atp5j2 (ATP synthase membrane subunit f), Danio rerio

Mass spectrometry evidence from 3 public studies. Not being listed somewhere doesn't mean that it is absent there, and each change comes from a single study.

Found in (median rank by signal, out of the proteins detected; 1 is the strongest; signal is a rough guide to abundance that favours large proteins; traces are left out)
- embryo | #260 of 7700 (1 study)
- ventricle | #230 of 5000 (1 study)
- atrium | #310 of 5300 (1 study)
- larva | #510 of 6000 (1 study)